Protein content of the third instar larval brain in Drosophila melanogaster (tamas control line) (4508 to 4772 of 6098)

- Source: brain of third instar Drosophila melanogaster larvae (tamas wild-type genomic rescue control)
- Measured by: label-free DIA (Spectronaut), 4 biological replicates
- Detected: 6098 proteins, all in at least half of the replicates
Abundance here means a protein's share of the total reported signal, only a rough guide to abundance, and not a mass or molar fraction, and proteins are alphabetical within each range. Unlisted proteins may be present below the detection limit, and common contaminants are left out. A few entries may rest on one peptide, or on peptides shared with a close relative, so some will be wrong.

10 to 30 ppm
Adenylate kinase isoenzyme 6 homolog (Ak6) [Q7JYV7]; Astrocytic leucine-rich repeat molecule (alrm) [Q9VBR3]; Actin-related protein 6 (Arp6) [P45890]; Autophagy-related 16, isoform F (Atg16) [B7Z0R7]; Neurogenic protein big brain (bib) [P23645]; 7SK snRNA methylphosphate capping enzyme bin3 (bin3) [Q7K480]; Cadherin-87A (Cad87A) [Q9VGG5]; Protein TIPIN homolog (CG10336) [Q8INX3]; Probable sodium/potassium/calcium exchanger CG1090 (CG1090) [Q9VN12]; UPF0184 protein CG14818 (CG14818) [O97420]; FI22218p1 (CG15569) [Q8IMG8]; Uncharacterized protein, isoform G (CG18603) [M9NDV5]; Non-lysosomal glucosylceramidase (CG33090) [Q7KT91]; Transmembrane protein 14 homolog (CG5532) [Q9W1K0]; PHAF1 protein CG7083 (CG7083) [Q9VSH9]; Cleavage and polyadenylation specificity factor subunit 4 (Clp) [Q9VPT8]; RE58433p (Creld) [Q9VPJ0]; CMP-sialic acid synthase (Csas) [Q8IQV0]; IP11255p (CT22143) [Q9VP08]; Augmin complex subunit dgt3 (dgt3) [Q9W2P0]; Distal membrane arm assembly component 2 (Dmac2) [Q9VPC1]; SD03870p (Dmel\CG10376) [Q9VJ61]; LD07624p (Dmel\CG10927) [Q7K157]; GM02445p (Dmel\CG11679) [Q9VXQ8]; Solute carrier family 66 member 3 (Dmel\CG1265) [Q9VZF3].
Mitochondrial ribosome-associated GTPase 2 (Dmel\CG13390) [Q9VLN0]; Uncharacterized protein, isoform B (Dmel\CG14200) [M9NEP8]; AT04491p (Dmel\CG14314) [Q9VEB7]; GEO12084p1 (Dmel\CG15369) [Q9W370]; Uncharacterized protein, isoform A (Dmel\CG1620) [A1Z6Z7]; Uncharacterized protein, isoform B (Dmel\CG2519) [Q7KTS3]; Phosphatidylinositol-3-phosphate phosphatase (Dmel\CG3632) [A8JV04]; LD46272p (Dmel\CG4617) [Q9W3S4]; Uncharacterized protein, isoform A (Dmel\CG46466) [A0A6H2EEL7]; MIP05919p (Dmel\CG4884) [Q9VAX9]; RH52220p (Dmel\CG6299) [Q9VXV1]; Carboxylic ester hydrolase (Dmel\CG6414) [Q9W4N5]; GEO11142p1 (Dmel\CG7130) [Q9VNW0]; Trafficking protein particle complex subunit 2-like protein (Dmel\CG9067) [A1Z8I0]; FI16806p1 (Dm_3R:88623) [Q0KI39]; Ejaculatory bulb-specific protein 3 (EbpIII) [Q9W1C9]; Eps15 homology domain containing protein-binding protein 1, isoform G (Ehbp1) [A1ZAN2]; Ethanol sensitive with low memory, isoform A (elm) [Q9VNF9]; DNA excision repair protein ERCC-1 (Ercc1) [Q7KMG7]; Protein farnesyltransferase subunit beta (Fntb) [Q9VEV7]; Frequenin-2 (Frq2) [Q9VWX8]; DNA-binding protein K10 (fs(1)K10) [P13468]; Germ cell nuclear acidic protein (Gcna) [Q7KW09]; Gem-associated protein 4b (Gem4b/Glos) [Q8IRT0]; Glutamate receptor IB, isoform D (GluRIB) [A0A0S0WIE7].
Histone-lysine N-methyltransferase, H3 lysine-79 specific (gpp) [Q8INR6]; Glutathione S transferase D8 (GstD8) [Q9VG92]; E3 ubiquitin-protein ligase highwire (hiw) [Q9NB71]; ABC-type heme transporter ABCB6 (Hmt-1) [Q9VF20]; Integrator complex subunit 10 (IntS10) [Q9VZM7]; Limpet, isoform P (Lmpt) [M9PFX9]; Uncoordinated 76, isoform D (M9PGS9); Molybdenum cofactor sulfurase (mal) [Q9VRA2]; Maternal gene required for meiosis, isoform F (mamo) [M9NEG1]; Calcium uptake protein 1 homolog, mitochondrial (MICU1) [A2VEI2]; Muscle LIM protein Mlp84B (Mlp84B) [Q24400]; Histone acetyltransferase MOF (mof) [O02193]; Protein movement modulator (Motor) [Q9W5A5]; Large ribosomal subunit protein bL35m (mRpL35) [Q8MS27]; Acetylcholine receptor subunit beta-like 1 (nAChRbeta1) [P04755]; HL01444p (NimB2) [Q7KTA1]; Nicotinamide-nucleotide adenylyltransferase (Nmnat) [Q9VC03]; CCR4-NOT transcription complex subunit 10 (Not10) [Q9V3G6]; Nucleoporin seh1 (Nup44A) [Q7K2X8]; Delta-1-pyrroline-5-carboxylate synthase (P5CS) [Q9VNW6]; choline-phosphate cytidylyltransferase (Pcyt2) [Q9W0D9]; POC1 centriolar protein homolog (Poc1) [Q9VU65]; PRP18 homolog (Prp18) [Q9V437]; RE04047p (Q9VXA9); Villin-like protein quail (qua) [Q23989].
Rhomboid protease (rho-4) [Q9VYW6]; Sgs5bis (Sgs5bis) [Q9VEI6]; Serine--tRNA synthetase-like protein Slimp (Slimp) [Q95T19]; FI02923p (Smvt) [Q9V9U1]; FI21262p1 (snz) [Q9W3N0]; Neuropathy target esterase sws (sws) [Q9U969]; RE45537p (Tgi) [Q8IQJ9]; Histone-lysine N-methyltransferase trr (trr) [Q8IRW8]; HECT-type E3 ubiquitin transferase (Ube3a) [Q9VTH1]; Vesicle transport protein USE1 (Use1) [Q9VSU7]; Wide awake (wake) [X4YX01]; AT11343p (Wrb) [Q8T481]; Probable dolichyl pyrophosphate Glc1Man9GlcNAc2 alpha-1,3-glucosyltransferase (xit) [Q9W3V8]; Z band alternatively spliced PDZ-motif protein 66, isoform E (Zasp66) [Q8IQB4].

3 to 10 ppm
Adenosine deaminase-like protein (Ada) [Q9VHH7]; Transcriptional adapter 2b (Ada2b) [Q8I8V0]; 5-aminolevulinate synthase (Alas) [O18680]; GDP-Man:Man(3)GlcNAc(2)-PP-Dol alpha-1,2-mannosyltransferase (Alg11) [Q9VP06]; Uncharacterized protein, isoform B (anon-66Db) [M9PEJ9]; Anaphase-promoting complex subunit 4 (APC4) [E1JJG4]; Palmitoyltransferase app (app) [A2VEY9]; Adenine phosphoribosyltransferase (Aprt) [P12426]; Arginase (arg) [O76895]; ADP ribosylation factor-like 4, isoform B (Arl4) [H9XVM3]; Asterless (asl) [Q9VNE4]; Non-specific serine/threonine protein kinase (Atg1) [Q8MQJ7]; Autophagy-related 2, isoform A (Atg2) [Q9VZX7]; Aurora kinase (aurA) [Q9VGF9]; b [Q9VYX2]; GEO09046p1 (BcDNA:LP02725) [Q8MS99]; Ben, isoform C (be) [Q9VXZ3]; CG8326-PA (BEST:LD29336) [Q9VX38]; IP10750p (betaG) [Q1WWB7]; Bekka (Bka) [Q9VL75]; BLOC-1 related complex subunit 6, isoform A (BORCS6) [Q9W0Q3]; Sodium/calcium exchanger Calx (Calx) [Q9VDG5]; LD19131p (CC9) [Q9VXL5]; Aldose 1-epimerase (CG12562) [Q9VP02]; Uncharacterized protein, isoform G (CG12852) [A0A126GV08]; Uncharacterized protein, isoform G (CG14261) [A0A0B4LHR8]; Uncharacterized protein, isoform A (CG15892) [Q9W411]; FI20050p1 (CG18499) [B7YZV0]; FI03229p (CG18633) [Q0KI14].
RE73310p (CG30493;CG30496;l(2)08492) [Q7JRC9]; Uncharacterized protein, isoform B (CG3116) [M9PG87]; Transmembrane protein 120 homolog (CG32795) [Q9U1M2]; Uncharacterized protein, isoform D (CG34240) [M9MRS6]; FHIP family protein CG3558 (CG3558) [Q9VQK0]; Conserved oligomeric Golgi complex subunit 7 (Cog7) [Q9VAD6]; Cuticular protein 49Ac, isoform E (Cpr49Ac) [A0A0B4LF74]; Protein crumbs (crb) [P10040]; CREB-regulated transcription coactivator, isoform B (Crtc) [M9PFU2]; CTCF (CTCF) [Q9VS55]; Cyclin K, isoform A (CycK) [Q961D1]; Probable cytochrome P450 28c1 (Cyp28c1) [Q9VYT8]; Cysteinyl-tRNA synthetase (CysRS-m) [Q7K3P0]; Augmin complex subunit dgt6 (dgt6) [Q9VAP2]; Discs large 5, isoform D (Dlg5) [M9PD90]; Uncharacterized protein, isoform F (Dmel\CG10543) [A0A0B4KFE1]; Solute carrier family 12 member 8 (Dmel\CG12773) [M9PDG9]; GEO11536p1 (Dmel\CG14075) [Q9VVV3]; Uncharacterized protein (Dmel\CG14610) [Q9VI69]; MIP23504p (Dmel\CG15047) [Q9VWS7]; IP09718p (Dmel\CG15601) [Q9VXR4]; IP13321p (Dmel\CG15784) [Q9W4C1]; AT13868p (Dmel\CG18004) [A1Z8D4]; Mitochondrial potassium channel ATP-binding subunit (Dmel\CG1824) [Q9VYL5]; Uncharacterized protein, isoform D (Dmel\CG2698) [A0A0B4K6B9]; Uncharacterized protein (Dmel\CG2812) [Q9W1G4]; Gamma-glutamylcyclotransferase (Dmel\CG32196) [M9PCW9]; Uncharacterized protein, isoform B (Dmel\CG34001) [Q2PDX2]; Integral membrane protein 2 (Dmel\CG3662) [Q9VPT9].
RE54691p (Dmel\CG3803) [Q9W1F5]; HDC10707 (Dmel\CG43085) [Q6IL18]; LD39232p2 (Dmel\CG43346) [M9NEW0]; Uncharacterized protein, isoform A (Dmel\CG44245) [Q9W2J5]; Acyl-coenzyme A oxidase (Dmel\CG4586) [Q9W3U0]; RE45108p (Dmel\CG4611) [Q9VRJ7]; Cathepsin propeptide inhibitor domain-containing protein (Dmel\CG6357) [A1Z9I0]; Uncharacterized protein, isoform E (Dmel\CG6454) [A0A0B4KGY2]; LP06937p (Dmel\CG7702) [Q9VE49]; Cytidine deaminase (Dmel\CG8360) [Q9VLR3]; RH51268p (Dmel\CG9368) [Q8MYU6]; DDB1- and CUL4-associated factor 11 homolog (Dmel\CG9945) [Q7JYQ4]; Transporter (DmNAT3) [Q9VSV2]; Chromatin modification-related protein MEAF6 (Eaf6) [Q9VRN3]; Ellipsoid body open, isoform A (ebo) [Q9W5G1]; Beta-1,4-mannosyltransferase egh (egh) [O01346]; Ero1-like protein (Ero1L) [Q9V3A6]; Splicing factor ESS-2 homolog (Es2) [O44424]; Polycomb protein esc (esc) [Q24338]; Fanconi anemia group D2 protein homolog (Fancd2) [Q8MYL1]; Fanconi anemia group I protein homolog (Fanci) [A1Z7L1]; Folylpolyglutamate synthase (Fpgs) [Q9VYL1]; WD repeat-containing protein 55 homolog (fzr) [Q9W4H9]; Metabotropic GABA-B receptor subtype 2, isoform C (GABA-B-R2) [A0A0B4LHR4]; Glutamyl-tRNA(Gln) amidotransferase subunit B, mitochondrial (GatB) [Q9VCD0]; Gdap1, isoform B (Gdap1) [M9PBQ8]; Golgi SNAP receptor complex member 1 (Gos28) [Q9VE50]; Trafficking protein particle complex subunit 11 (gry) [Q8IRE3]; Hadley, isoform B (hdly) [A8JR58].
Probable E3 ubiquitin-protein ligase HERC2 (HERC2) [Q9VR91]; Tyrosine-protein kinase hopscotch (hop) [Q24592]; Heparan-sulfate 6-O-sulfotransferase (Hs6st) [Q9VDR6]; Inhibitor of nuclear factor kappa-B kinase subunit beta (IKKbeta) [Q9VEZ5]; Integrator complex subunit 4 (IntS4) [Q9W3E1]; Leishmanolysin-like peptidase (Invadolysin) [Q9VH19]; ATP-dependent DNA helicase 2 subunit 1 (Irbp) [Q23976]; Juvenile hormone-inducible protein 26 (JhI-26) [Q7K0P0]; GH21964p (kermit) [Q7JX82]; ATP-dependent DNA helicase II subunit 2 (Ku80) [Q9I7M8]; Lysozyme (l(2)k04810) [Q7JYZ0]; Hydroxymethylbilane synthase (l(3)02640) [Q9W0G4]; Late endosomal/lysosomal adaptor and MAPK and MTOR activator 1 (Lamtor1) [Q9VW73]; Larval cuticle protein 4 (Lcp4) [P07189]; Non-specific serine/threonine protein kinase (Lrrk) [A0A0B4KH16]; E3 ubiquitin-protein ligase lubel (LUBEL) [Q8IPJ3]; Neurogenic protein mastermind (mam) [P21519]; Guanylate kinase-associated protein mars (mars) [Q7K3L1]; Methyl-CpG binding domain protein-like, isoform B (MBD-like) [Q9V424]; Uncharacterized protein, isoform D (mdcds_12730) [A1Z6E8]; Protein melted (melt) [Q9VS24]; Probable Golgi SNAP receptor complex member 2 (Membrin) [Q9VRL2]; Misexpression suppressor of ras 3, isoform B (MESR3) [M9PDC4]; Mitoguardin (Miga) [Q9W3F7]; GH13040p (mlt) [Q7K549]; Large ribosomal subunit protein bL33m (mRpL33) [Q9W4L1]; Small ribosomal subunit protein uS10m (mRpS10) [Q9VFB2]; Probable G-protein coupled receptor Mth-like 3 (mthl3) [Q9V818]; Nicotinic acetylcholine receptor beta 3 (Dbeta3) subunit (nAChRbeta3) [Q9VPQ8].
Nuclear transcription factor Y subunit (Nf-YA) [Q9VSY9]; NF-kappa-B-activating protein (Nkap) [Q9VB74]; Protein kintoun (Nop17l) [Q0E9G3]; Neurexin 1 (Nrx-1) [Q3KN41]; Nuclear fallout, isoform J (nuf) [M9ND89]; BcDNA.GH02976 (obst-B) [Q9Y156]; LD40262p (p190) [Q7JQY8]; Pyrroline-5-carboxylate reductase (P5cr-2) [Q9VEJ3]; PAN2-PAN3 deadenylation complex catalytic subunit PAN2 (PAN2) [A1Z7K9]; Poly(ADP-ribose) glycohydrolase (Parg) [O46043]; Dizzy isoform CII (PDZ-GEF) [B7Z026]; Peroxisomal targeting signal 1 receptor (Pex5) [O46085]; Polypeptide N-acetylgalactosaminyltransferase 2 (Pgant2) [Q6WV19]; Procollagen-proline 4-dioxygenase (PH4alphaSG1) [Q9VA63]; Pollux, isoform F (plx) [A0A0B4KG76]; Peroxisomal membrane protein 34, isoform A (PMP34) [Q9VZD9]; Peptide-N(4)-(N-acetyl-beta-glucosaminyl)asparagine amidase (Pngl) [Q7KRR5]; DNA polymerase epsilon subunit 4 (PolE4) [Q9W256]; LD14127p (Polr1E) [Q9VE94]; DNA-directed RNA polymerase subunit (Polr1H) [Q9VD81]; Amidophosphoribosyltransferase (Prat2) [Q967S0]; Raf homolog serine/threonine-protein kinase Raf (Raf) [P11346]; Raw, isoform A (raw) [Q9VLI4]; RE32990p (Rbf2) [Q9VF04]; Serine/threonine-protein phosphatase rdgC (rdgC) [P40421]; Regeneration, isoform B (rgn) [M9PFV8]; Rho GTPase activating protein at 15B, isoform B (RhoGAP15B) [Q0KHR5]; RIC (Ras which interacts with Calmodulin) (Ric) [Q7JMZ0]; Serine/threonine-protein kinase RIO1 (RIOK1) [Q9VTL5].
LD33331p (Rnb) [Q9VAH2]; GEO07743p1 (Rnf11) [Q8SX35]; DCN1-like protein 1 (SCCRO) [Q9VUQ8]; DCN1-like protein 3 (SCCRO3) [Q8T8S1]; Phospholipid scramblase (scramb1) [Q8IQD7]; Sequoia, isoform B (seq) [A0A0B4LFA2]; SAGA-associated factor 29kDa (Sgf29) [Q9W2I4]; Stress-activated map kinase-interacting protein 1 (Sin1) [Q9V719]; sphingosine kinase (Sk2) [Q9VZW0]; SET and MYND domain containing, arthropod-specific, member 9, isoform A (SmydA-9) [Q9W373]; 3'-5' exonuclease Snipper (Snp) [Q95RQ4]; Sorting nexin 21, isoform B (Snx21) [M9PBU4]; BM-40 (SPARC) [O97365]; Spindly (Spindly) [Q9VQS4]; Signal recognition particle 9 kDa protein (Srp9) [Q9VSC1]; Taiman, isoform F (tai) [M9MRG5]; Trabuco, isoform C (tbc) [Q8IQ30]; G/T mismatch-specific thymine DNA glycosylase (Tdg) [Q9V4D8]; FI07663p (tex) [Q9VHT2]; General transcription factor IIH subunit 1 (Tfb1) [Q960E8]; General transcription and DNA repair factor IIH subunit TFB5 (Tfb5) [B7Z018]; RE20510p (tmn) [Q8I0D4]; Toll-like receptor Tollo (Tollo) [Q9V477]; Probable trafficking protein particle complex subunit 2 (Trs20) [Q9VUZ1]; Trafficking protein particle complex subunit 5 (Trs31) [Q7K2Q8]; Tetratricopeptide repeat protein 30 homolog (Ttc30) [Q9VK41]; Ubiquitin-conjugating enzyme E2-24 kDa (Ubc2) [P52485]; Visgun, isoform E (vsg) [M9PHX2]; Putative inactive tyrosine-protein kinase Wsck (Wsck) [P83097].
Protein yippee (Ype) [Q9XZF0]; Protein zwilch (Zwilch) [Q9VA00].